Title: Nudt16l1 (Tudor-interacting repair regulator protein) in Rattus norvegicus

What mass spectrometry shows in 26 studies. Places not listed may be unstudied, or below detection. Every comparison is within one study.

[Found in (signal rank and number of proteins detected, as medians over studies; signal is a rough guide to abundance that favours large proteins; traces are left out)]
cultured neuronal cells — rank 2000 of 6300 (1 study)
testis — rank 2000 of 5600 (1 study)
heart primordium — rank 2300 of 7200 (1 study)
oligodendrocyte precursor cells — rank 1700 of 3400 (1 study)
kidney — rank 3100 of 7600 (2 studies, 2900 to 3400)
primitive heart tube — rank 3100 of 7100 (1 study)
frontal cortex — rank 2800 of 5800 (2 studies, 2800 to 2900)
INS-1E cells — rank 3900 of 10000 (1 study)
kidney tubules — rank 3000 of 5900 (1 study)
PC12 cells — rank 2400 of 3700 (2 studies, 2400 to 2500)
thymus — rank 2600 of 3800 (1 study)
cerebral cortex — rank 2700 of 3900 (1 study)
spermatids — rank 2900 of 4200 (1 study)
hippocampus — rank 4300 of 8500 (2 studies, 3700 to 4900)
neurointermediate lobe of pituitary — rank 4100 of 7400 (2 studies)
brain — rank 4000 of 6100 (2 studies, 2500 to 5500)
heart — rank 4300 of 6500 (2 studies)
glomerulus — rank 4200 of 6200 (1 study)
spinal cord — rank 4400 of 6700 (2 studies, 4200 to 4600)

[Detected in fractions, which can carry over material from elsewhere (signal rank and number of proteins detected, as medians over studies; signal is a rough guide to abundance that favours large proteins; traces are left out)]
forebrain, nucleus — rank 150 of 850 (1 study)
INS-1E cells, nucleus — rank 920 of 9300 (1 study)

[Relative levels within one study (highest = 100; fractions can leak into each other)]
testis 100, kidney 30, lung 25, skeletal muscle 21
fractions of INS-1E cells: nucleus 100, whole 10, membranes 7, cytoplasm 4

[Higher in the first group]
membrane-enriched fraction of rat L6 myoblast cell line differentiated into myotubes; 3 days of differentiation vs undifferentiated myoblasts: 1.3× (n=3)
membrane-enriched fraction of rat L6 myoblast cell line differentiated into myotubes; 7-day myotubes vs undifferentiated myoblasts: 1.4× (n=3)

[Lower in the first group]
rat alveolar macrophage NR8383 cells; iE-DAP (24 h) vs untreated: 1.7× (n=4)

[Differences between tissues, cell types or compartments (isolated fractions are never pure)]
Rattus norvegicus INS-1E cells; cytoplasm vs total lysate: 3.4× lower (n=3)
Rattus norvegicus INS-1E cells; membrane fraction vs total lysate: 1.8× lower (n=3)
Rattus norvegicus INS-1E cells; nucleus vs total lysate: 9.8× higher (n=3)
Rattus norvegicus; testis vs kidney: 3.4× higher (n=4)